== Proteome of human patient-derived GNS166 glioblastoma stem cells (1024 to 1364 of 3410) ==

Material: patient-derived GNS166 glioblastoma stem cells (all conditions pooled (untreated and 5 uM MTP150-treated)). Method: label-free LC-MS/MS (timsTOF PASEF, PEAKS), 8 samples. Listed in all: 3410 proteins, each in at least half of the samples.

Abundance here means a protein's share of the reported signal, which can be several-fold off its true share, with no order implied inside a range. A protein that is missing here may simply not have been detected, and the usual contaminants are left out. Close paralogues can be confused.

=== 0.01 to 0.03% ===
ABCB7 (Iron-sulfur clusters transporter ABCB7, mitochondrial) [O75027]; ACACA (Acetyl-CoA carboxylase 1) [Q13085]; ACO1 (Cytoplasmic aconitate hydratase) [P21399]; ACTL6A (Actin-like protein 6A) [O96019]; ACTR1A (Alpha-centractin) [P61163]; ADSL (Adenylosuccinate lyase) [P30566]; ADSS2 (Adenylosuccinate synthetase isozyme 2) [P30520]; AGK (Acylglycerol kinase, mitochondrial) [Q53H12]; AIMP1 (Aminoacyl tRNA synthase complex-interacting multifunctional protein 1) [Q12904]; ANP32A (Acidic leucine-rich nuclear phosphoprotein 32 family member A) [P39687]; ANXA7 (Annexin A7) [P20073]; AP1M1 (AP-1 complex subunit mu-1) [Q9BXS5]; AP3B1 (AP-3 complex subunit beta-1) [O00203]; ARF6 (ADP-ribosylation factor 6) [P62330]; ARL6IP5 (PRA1 family protein 3) [O75915]; ARMCX3 (Armadillo repeat-containing X-linked protein 3) [Q9UH62]; ARPC1A (Actin-related protein 2/3 complex subunit 1A) [Q92747]; ASNS (Asparagine synthetase [glutamine-hydrolyzing]) [P08243]; ATP5MG (ATP synthase F(0) complex subunit g, mitochondrial) [O75964]; ATP5MK (ATP synthase F(0) complex subunit k, mitochondrial) [Q96IX5]; ATXN2L (Ataxin-2-like protein) [Q8WWM7]; BAG6 (Large proline-rich protein BAG6) [P46379]; BLVRB (Flavin reductase (NADPH)) [P30043]; BUD31 (Protein BUD31 homolog) [P41223].
BZW1 (eIF5-mimic protein 2) [Q7L1Q6]; CAD (Multifunctional protein CAD) [P27708]; CADM1 (Cell adhesion molecule 1) [Q9BY67]; CAPZA2 (F-actin-capping protein subunit alpha-2) [P47755]; CDK1 (Cyclin-dependent kinase 1) [P06493]; CDK2 (Cyclin-dependent kinase 2) [P24941]; CDKN2A (Tumor suppressor ARF) [Q8N726]; CDV3 (Protein CDV3 homolog) [Q9UKY7]; CEND1 (Cell cycle exit and neuronal differentiation protein 1) [Q8N111]; CERS2 (Ceramide synthase 2) [Q96G23]; CFL2 (Cofilin-2) [Q9Y281]; CHERP (Calcium homeostasis endoplasmic reticulum protein) [Q8IWX8]; CHTOP (Chromatin target of PRMT1 protein) [Q9Y3Y2]; CNOT1 (CCR4-NOT transcription complex subunit 1) [A5YKK6]; CNPY2 (Protein canopy homolog 2) [Q9Y2B0]; COPS3 (COP9 signalosome complex subunit 3) [Q9UNS2]; COX6C (Cytochrome c oxidase subunit 6C) [P09669]; CPOX (Oxygen-dependent coproporphyrinogen-III oxidase, mitochondrial) [P36551]; CPT1A (Carnitine O-palmitoyltransferase 1, liver isoform) [P50416]; CRAT (Carnitine O-acetyltransferase) [P43155]; CRTAP (Cartilage-associated protein) [O75718]; DDX6 (Probable ATP-dependent RNA helicase DDX6) [P26196]; DFFA (DNA fragmentation factor subunit alpha) [O00273]; DIABLO (Diablo IAP-binding mitochondrial protein) [Q9NR28].
DIS3 (Exosome complex exonuclease RRP44) [Q9Y2L1]; DPM1 (Dolichol-phosphate mannosyltransferase subunit 1) [O60762]; DYNLL1 (Dynein light chain 1, cytoplasmic) [P63167]; EBP (3-beta-hydroxysteroid-Delta(8),Delta(7)-isomerase) [Q15125]; EEF1E1 (Eukaryotic translation elongation factor 1 epsilon-1) [O43324]; EIF2A (Eukaryotic translation initiation factor 2A) [Q9BY44]; EIF4E (Eukaryotic translation initiation factor 4E) [P06730]; EIF4H (Eukaryotic translation initiation factor 4H) [Q15056]; EMC1 (ER membrane protein complex subunit 1) [Q8N766]; ENOPH1 (Enolase-phosphatase E1) [Q9UHY7]; ERLIN2 (Erlin-2) [O94905]; ERO1A (ERO1-like protein alpha) [Q96HE7]; FABP7 (Fatty acid-binding protein, brain) [O15540]; FAF2 (FAS-associated factor 2) [Q96CS3]; FAM114A1 (Protein NOXP20) [Q8IWE2]; FAM120C (Constitutive coactivator of PPAR-gamma-like protein 2) [Q9NX05]; FUBP3 (Far upstream element-binding protein 3) [Q96I24]; GBA1 (Lysosomal acid glucosylceramidase) [P04062]; GBF1 (Golgi-specific brefeldin A-resistance guanine nucleotide exchange factor 1) [Q92538]; GCHFR (GTP cyclohydrolase 1 feedback regulatory protein) [P30047]; GEMIN5 (Gem-associated protein 5) [Q8TEQ6]; GET3 (ATPase GET3) [O43681]; GIPC3 (PDZ domain-containing protein GIPC3) [Q8TF64]; GNA13 (Guanine nucleotide-binding protein subunit alpha-13) [Q14344].
GNAI3 (Guanine nucleotide-binding protein G(i) subunit alpha-3) [P08754]; GNL1 (Guanine nucleotide-binding protein-like 1) [P36915]; GNPDA1 (Glucosamine-6-phosphate deaminase 1) [P46926]; GPS1 (COP9 signalosome complex subunit 1) [Q13098]; GRPEL1 (GrpE protein homolog 1, mitochondrial) [Q9HAV7]; GSPT1 (Eukaryotic peptide chain release factor GTP-binding subunit ERF3A) [P15170]; GTF2F2 (General transcription factor IIF subunit 2) [P13984]; GTF2I (General transcription factor II-I) [P78347]; GTPBP4 (GTP-binding protein 4) [Q9BZE4]; HCCS (Holocytochrome c-type synthase) [P53701]; HCFC1 (Host cell factor 1) [P51610]; HECTD1 (E3 ubiquitin-protein ligase HECTD1) [Q9ULT8]; HINT2 (Adenosine 5'-monophosphoramidase HINT2) [Q9BX68]; HLA-A (HLA class I histocompatibility antigen, A alpha chain) [P04439]; HMGB3 (High mobility group protein B3) [O15347]; HMOX2 (Heme oxygenase 2) [P30519]; HNRNPH2 (Heterogeneous nuclear ribonucleoprotein H2) [P55795]; HTATSF1 (17S U2 SnRNP complex component HTATSF1) [O43719]; IPO9 (Importin-9) [Q96P70]; ITGA6 (Integrin alpha-6) [P23229]; ITPR3 (Inositol 1,4,5-trisphosphate-gated calcium channel ITPR3) [Q14573]; JPT1 (Jupiter microtubule associated homolog 1) [Q9UK76]; KYAT3 (Kynurenine--oxoglutarate transaminase 3) [Q6YP21]; LAMC1 (Laminin subunit gamma-1) [P11047].
LNPEP (Leucyl-cystinyl aminopeptidase) [Q9UIQ6]; LRBA (Lipopolysaccharide-responsive and beige-like anchor protein) [P50851]; LSG1 (Large subunit GTPase 1 homolog) [Q9H089]; LSM2 (U6 snRNA-associated Sm-like protein LSm2) [Q9Y333]; LSM4 (U6 snRNA-associated Sm-like protein LSm4) [Q9Y4Z0]; MAGT1 (Dolichyl-diphosphooligosaccharide--protein glycosyltransferase subunit MAGT1) [Q9H0U3]; MAT2B (Methionine adenosyltransferase 2 subunit beta) [Q9NZL9]; MCCC2 (Methylcrotonoyl-CoA carboxylase beta chain, mitochondrial) [Q9HCC0]; ME2 (NAD-dependent malic enzyme, mitochondrial) [P23368]; METAP1 (Methionine aminopeptidase 1) [P53582]; MLEC (Malectin) [Q14165]; MRPS27 (Small ribosomal subunit protein mS27) [Q92552]; MRPS34 (Small ribosomal subunit protein mS34) [P82930]; MRPS7 (Small ribosomal subunit protein uS7m) [Q9Y2R9]; MRPS9 (Small ribosomal subunit protein uS9m) [P82933]; MTPN (Myotrophin) [P58546]; MYADM (Myeloid-associated differentiation marker) [Q96S97]; MYBBP1A (Myb-binding protein 1A) [Q9BQG0]; MYO1B (Unconventional myosin-Ib) [O43795]; MYO6 (Unconventional myosin-VI) [Q9UM54]; NCAPG (Condensin complex subunit 3) [Q9BPX3]; NDUFAB1 (Acyl carrier protein, mitochondrial) [O14561]; NDUFS1 (NADH-ubiquinone oxidoreductase 75 kDa subunit, mitochondrial) [P28331]; NF2 (Merlin) [P35240].
NIT2 (Omega-amidase NIT2) [Q9NQR4]; NMT1 (Glycylpeptide N-tetradecanoyltransferase 1) [P30419]; NT5DC2 (5'-nucleotidase domain-containing protein 2) [Q9H857]; NUCB2 (Nucleobindin-2) [P80303]; NUDT5 (ADP-sugar pyrophosphatase) [Q9UKK9]; NUP153 (Nuclear pore complex protein Nup153) [P49790]; NUP205 (Nuclear pore complex protein Nup205) [Q92621]; NUP210 (Nuclear pore membrane glycoprotein 210) [Q8TEM1]; NUP98 (Nuclear pore complex protein Nup98-Nup96) [P52948]; OCIAD1 (OCIA domain-containing protein 1) [Q9NX40]; PABPC4 (Polyadenylate-binding protein 4) [Q13310]; PAWR (PRKC apoptosis WT1 regulator protein) [Q96IZ0]; PICALM (Phosphatidylinositol-binding clathrin assembly protein) [Q13492]; PITPNB (Phosphatidylinositol transfer protein beta isoform) [P48739]; PLP2 (Proteolipid protein 2) [Q04941]; POLR2B (DNA-directed RNA polymerase II subunit RPB2) [P30876]; PPAT (Amidophosphoribosyltransferase) [Q06203]; PPP5C (Serine/threonine-protein phosphatase 5) [P53041]; PREP (Prolyl endopeptidase) [P48147]; PRKACA (cAMP-dependent protein kinase catalytic subunit alpha) [P17612]; PRPF4 (U4/U6 small nuclear ribonucleoprotein Prp4) [O43172]; PRPF6 (Pre-mRNA-processing factor 6) [O94906]; PSMB6 (Proteasome subunit beta type-6) [P28072]; PSMB7 (Proteasome subunit beta type-7) [Q99436].
PSMD4 (26S proteasome non-ATPase regulatory subunit 4) [P55036]; PSMD5 (26S proteasome non-ATPase regulatory subunit 5) [Q16401]; PTMS (Parathymosin) [P20962]; PTPA (Serine/threonine-protein phosphatase 2A activator) [Q15257]; RAE1 (mRNA export factor RAE1) [P78406]; RBMX (RNA-binding motif protein, X chromosome) [P38159]; REEP5 (Receptor expression-enhancing protein 5) [Q00765]; RFC5 (Replication factor C subunit 5) [P40937]; RHOG (Rho-related GTP-binding protein RhoG) [P84095]; RIC8A (Chaperone Ric-8A) [Q9NPQ8]; RNPS1 (RNA-binding protein with serine-rich domain 1) [Q15287]; RPL26 (Large ribosomal subunit protein uL24) [P61254]; RPL34 (Large ribosomal subunit protein eL34) [P49207]; RPS27 (Small ribosomal subunit protein eS27) [P42677]; RPS27A (Ubiquitin-ribosomal protein eS31 fusion protein) [P62979]; RTN3 (Reticulon-3) [O95197]; SAE1 (SUMO-activating enzyme subunit 1) [Q9UBE0]; SART3 (Spliceosome associated factor 3, U4/U6 recycling protein) [Q15020]; SBDS (Ribosome maturation protein SBDS) [Q9Y3A5]; SCARB2 (Lysosome membrane protein 2) [Q14108]; SCFD1 (Sec1 family domain-containing protein 1) [Q8WVM8]; SDHB (Succinate dehydrogenase [ubiquinone] iron-sulfur subunit, mitochondrial) [P21912]; SEC23A (Protein transport protein Sec23A) [Q15436]; SEC61A1 (Protein transport protein Sec61 subunit alpha isoform 1) [P61619].
SEC61B (Protein transport protein Sec61 subunit beta) [P60468]; SERPINB1 (Leukocyte elastase inhibitor) [P30740]; SF1 (Splicing factor 1) [Q15637]; SF3A2 (Splicing factor 3A subunit 2) [Q15428]; SMAP (Small acidic protein) [O00193]; SMARCA5 (SWI/SNF-related matrix-associated actin-dependent regulator of chromatin subfamily A member 5) [O60264]; SMC2 (Structural maintenance of chromosomes protein 2) [O95347]; SON (Protein SON) [P18583]; SORT1 (Sortilin) [Q99523]; SPARC (SPARC) [P09486]; SPCS2 (Signal peptidase complex subunit 2) [Q15005]; SRSF2 (Serine/arginine-rich splicing factor 2) [Q01130]; SUCLG2 (Succinate--CoA ligase [GDP-forming] subunit beta, mitochondrial) [Q96I99]; TBRG4 (FAST kinase domain-containing protein 4) [Q969Z0]; TCEA1 (Transcription elongation factor A protein 1) [P23193]; THOP1 (Thimet oligopeptidase) [P52888]; TMED9 (Transmembrane emp24 domain-containing protein 9) [Q9BVK6]; TMOD3 (Tropomodulin-3) [Q9NYL9]; TOMM40 (Mitochondrial import receptor subunit TOM40 homolog) [O96008]; TPD52L2 (Tumor protein D54) [O43399]; TSN (Translin) [Q15631]; TTC1 (Tetratricopeptide repeat protein 1) [Q99614]; TUBB2A (Tubulin beta-2A chain) [Q13885]; TUBB4A (Tubulin beta-4A chain) [P04350].
TWF2 (Twinfilin-2) [Q6IBS0]; U2SURP (U2 snRNP-associated SURP motif-containing protein) [O15042]; UBE2I (SUMO-conjugating enzyme UBC9) [P63279]; UBE2Z (Ubiquitin-conjugating enzyme E2 Z) [Q9H832]; UBLCP1 (Ubiquitin-like domain-containing CTD phosphatase 1) [Q8WVY7]; USP7 (Ubiquitin carboxyl-terminal hydrolase 7) [Q93009]; UTRN (Utrophin) [P46939]; VAV2 (Guanine nucleotide exchange factor VAV2) [P52735]; WARS1 (Tryptophan--tRNA ligase, cytoplasmic) [P23381]; WDR77 (Methylosome protein WDR77) [Q9BQA1].

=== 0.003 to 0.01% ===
ABHD12 (Lysophosphatidylserine lipase ABHD12) [Q8N2K0]; ADD1 (Alpha-adducin) [P35611]; AHCYL1 (S-adenosylhomocysteine hydrolase-like protein 1) [O43865]; AHSA1 (Activator of 90 kDa heat shock protein ATPase homolog 1) [O95433]; ANLN (Anillin) [Q9NQW6]; AP2S1 (AP-2 complex subunit sigma) [P53680]; AP3D1 (AP-3 complex subunit delta-1) [O14617]; ARFIP1 (Arfaptin-1) [P53367]; ARPC1B (Actin-related protein 2/3 complex subunit 1B) [O15143]; ASAH1 (Acid ceramidase) [Q13510]; ATP5F1D (ATP synthase F(1) complex subunit delta, mitochondrial) [P30049]; ATP6V1C1 (V-type proton ATPase subunit C 1) [P21283].
ATP6V1G1 (V-type proton ATPase subunit G 1) [O75348]; BPNT1 (3'(2'),5'-bisphosphate nucleotidase 1) [O95861]; BRD4 (Bromodomain-containing protein 4) [O60885]; BRSK2 (Serine/threonine-protein kinase BRSK2) [Q8IWQ3]; CAPN1 (Calpain-1 catalytic subunit) [P07384]; CAVIN2 (Caveolae-associated protein 2) [O95810]; CD109 (CD109 antigen) [Q6YHK3]; CD99 (CD99 antigen) [P14209]; CDK17 (Cyclin-dependent kinase 17) [Q00537]; CEBPZ (CCAAT/enhancer-binding protein zeta) [Q03701]; CELF1 (CUGBP Elav-like family member 1) [Q92879]; CHID1 (Chitinase domain-containing protein 1) [Q9BWS9].
CHMP5 (Charged multivesicular body protein 5) [Q9NZZ3]; CHP1 (Calcineurin B homologous protein 1) [Q99653]; COPS6 (COP9 signalosome complex subunit 6) [Q7L5N1]; COX5A (Cytochrome c oxidase subunit 5A, mitochondrial) [P20674]; CSNK2A2 (Casein kinase II subunit alpha') [P19784]; CUTA (Protein CutA) [O60888]; CYFIP1 (Cytoplasmic FMR1-interacting protein 1) [Q7L576]; DDX39A (ATP-dependent RNA helicase DDX39A) [O00148]; DLST (Dihydrolipoyllysine-residue succinyltransferase component of 2-oxoglutarate dehydrogenase complex, mitochondrial) [P36957]; DNMT1 (DNA (cytosine-5)-methyltransferase 1) [P26358]; ECI1 (Enoyl-CoA delta isomerase 1, mitochondrial) [P42126]; EDC4 (Enhancer of mRNA-decapping protein 4) [Q6P2E9].
EDF1 (Endothelial differentiation-related factor 1) [O60869]; EEF1A2 (Elongation factor 1-alpha 2) [Q05639]; EFHD2 (EF-hand domain-containing protein D2) [Q96C19]; EIF2AK2 (Interferon-induced, double-stranded RNA-activated protein kinase) [P19525]; EIF2B1 (Translation initiation factor eIF2B subunit alpha) [Q14232]; EIF2B2 (Translation initiation factor eIF2B subunit beta) [P49770]; EIF3J (Eukaryotic translation initiation factor 3 subunit J) [O75822]; EIF4B (Eukaryotic translation initiation factor 4B) [P23588]; EML4 (Echinoderm microtubule-associated protein-like 4) [Q9HC35]; EXOC4 (Exocyst complex component 4) [Q96A65]; FKBP10 (Peptidyl-prolyl cis-trans isomerase FKBP10) [Q96AY3]; GLB1 (Beta-galactosidase) [P16278].
GLOD4 (Glyoxalase domain-containing protein 4) [Q9HC38]; GLRX3 (Glutaredoxin-3) [O76003]; GMPPB (Mannose-1-phosphate guanylyltransferase catalytic subunit beta) [Q9Y5P6]; GNB2 (Guanine nucleotide-binding protein G(I)/G(S)/G(T) subunit beta-2) [P62879]; GNL3 (Guanine nucleotide-binding protein-like 3) [Q9BVP2]; GRSF1 (G-rich sequence factor 1) [Q12849]; GSTK1 (Glutathione S-transferase kappa 1) [Q9Y2Q3]; GTF2F1 (General transcription factor IIF subunit 1) [P35269]; HDLBP (Vigilin) [Q00341]; HLTF (Helicase-like transcription factor) [Q14527]; HPCAL1 (Hippocalcin-like protein 1) [P37235]; IDH3G (Isocitrate dehydrogenase [NAD] subunit gamma, mitochondrial) [P51553].
IGF2R (Cation-independent mannose-6-phosphate receptor) [P11717]; ITGAV (Integrin alpha-V) [P06756]; LARP1 (La-related protein 1) [Q6PKG0]; LUZP1 (Leucine zipper protein 1) [Q86V48]; MAP7D1 (MAP7 domain-containing protein 1) [Q3KQU3]; MRPL47 (Large ribosomal subunit protein uL29m) [Q9HD33]; MYEF2 (Myelin expression factor 2) [Q9P2K5]; MYG1 (MYG1 exonuclease) [Q9HB07]; NDUFA10 (NADH dehydrogenase [ubiquinone] 1 alpha subcomplex subunit 10, mitochondrial) [O95299]; NDUFA9 (NADH dehydrogenase [ubiquinone] 1 alpha subcomplex subunit 9, mitochondrial) [Q16795]; NDUFAF4 (NADH dehydrogenase [ubiquinone] 1 alpha subcomplex assembly factor 4) [Q9P032]; NOP2 (28S rRNA (cytosine(4447)-C(5))-methyltransferase) [P46087].
NT5DC3 (5'-nucleotidase domain-containing protein 3) [Q86UY8]; NTMT1 (N-terminal Xaa-Pro-Lys N-methyltransferase 1) [Q9BV86]; NUP160 (Nuclear pore complex protein Nup160) [Q12769]; NXF1 (Nuclear RNA export factor 1) [Q9UBU9]; OCIAD2 (OCIA domain-containing protein 2) [Q56VL3]; OGT (UDP-N-acetylglucosamine--peptide N-acetylglucosaminyltransferase 110 kDa subunit) [O15294]; OSBPL3 (Oxysterol-binding protein-related protein 3) [Q9H4L5]; OSBPL8 (Oxysterol-binding protein-related protein 8) [Q9BZF1]; PBK (Lymphokine-activated killer T-cell-originated protein kinase) [Q96KB5]; PDLIM7 (PDZ and LIM domain protein 7) [Q9NR12]; PFDN5 (Prefoldin subunit 5) [Q99471]; PFN2 (Profilin-2) [P35080].
PGLS (6-phosphogluconolactonase) [O95336]; PLPBP (Pyridoxal phosphate homeostasis protein) [O94903]; PLS1 (Plastin-1) [Q14651]; PMPCA (Mitochondrial-processing peptidase subunit alpha) [Q10713]; PMPCB (Mitochondrial-processing peptidase subunit beta) [O75439]; PNN (Pinin) [Q9H307]; PPIF (Peptidyl-prolyl cis-trans isomerase F, mitochondrial) [P30405]; PPP2R5D (Serine/threonine-protein phosphatase 2A 56 kDa regulatory subunit delta isoform) [Q14738]; PPP6C (Serine/threonine-protein phosphatase 6 catalytic subunit) [O00743]; PRDX5 (Peroxiredoxin-5, mitochondrial) [P30044]; PRKAR2A (cAMP-dependent protein kinase type II-alpha regulatory subunit) [P13861]; PRPSAP1 (Phosphoribosyl pyrophosphate synthase-associated protein 1) [Q14558].
PSMD10 (26S proteasome non-ATPase regulatory subunit 10) [O75832]; PSPC1 (Paraspeckle component 1) [Q8WXF1]; PTGES2 (Prostaglandin E synthase 2) [Q9H7Z7]; PYCR2 (Pyrroline-5-carboxylate reductase 2) [Q96C36]; QKI (KH domain-containing RNA-binding protein QKI) [Q96PU8]; RBM3 (RNA-binding protein 3) [P98179]; RFC4 (Replication factor C subunit 4) [P35249]; RHOC (Rho-related GTP-binding protein RhoC) [P08134]; RPRD1B (Regulation of nuclear pre-mRNA domain-containing protein 1B) [Q9NQG5]; RPS6KA3 (Ribosomal protein S6 kinase alpha-3) [P51812]; RSL1D1 (Ribosomal L1 domain-containing protein 1) [O76021]; S100A16 (Protein S100-A16) [Q96FQ6].
SAFB (Scaffold attachment factor B1) [Q15424]; SEC24B (Protein transport protein Sec24B) [O95487]; SEC63 (Translocation protein SEC63 homolog) [Q9UGP8]; SLC2A3 (Solute carrier family 2, facilitated glucose transporter member 3) [P11169]; SLC4A7 (Sodium bicarbonate cotransporter 3) [Q9Y6M7]; SLIRP (SRA stem-loop-interacting RNA-binding protein, mitochondrial) [Q9GZT3]; SNRNP40 (U5 small nuclear ribonucleoprotein 40 kDa protein) [Q96DI7]; SRPRA (Signal recognition particle receptor subunit alpha) [P08240]; SRSF10 (Serine/arginine-rich splicing factor 10) [O75494]; STT3A (Dolichyl-diphosphooligosaccharide--protein glycosyltransferase subunit STT3A) [P46977]; SUN1 (SUN domain-containing protein 1) [O94901]; SYNE2 (Nesprin-2) [Q8WXH0].
TCOF1 (Treacle protein) [Q13428]; TFAM (Transcription factor A, mitochondrial) [Q00059]; TFG (Protein TFG) [Q92734]; TLN2 (Talin-2) [Q9Y4G6]; TM9SF2 (Transmembrane 9 superfamily member 2) [Q99805]; TMX3 (Protein disulfide-isomerase TMX3) [Q96JJ7]; TPP1 (Tripeptidyl-peptidase 1) [O14773]; TSG101 (Tumor susceptibility gene 101 protein) [Q99816]; TSNAX (Translin-associated protein X) [Q99598]; TSR1 (Pre-rRNA-processing protein TSR1 homolog) [Q2NL82]; TUBG1 (Tubulin gamma-1 chain) [P23258]; UBE2D3 (Ubiquitin-conjugating enzyme E2 D3) [P61077].
UBE2K (Ubiquitin-conjugating enzyme E2 K) [P61086]; UCHL3 (Ubiquitin carboxyl-terminal hydrolase isozyme L3) [P15374]; UPP1 (Uridine phosphorylase 1) [Q16831]; VPS33A (Vacuolar protein sorting-associated protein 33A) [Q96AX1]; XPNPEP1 (Xaa-Pro aminopeptidase 1) [Q9NQW7]; YKT6 (Synaptobrevin homolog YKT6) [O15498]; ZC3HAV1 (Zinc finger CCCH-type antiviral protein 1) [Q7Z2W4].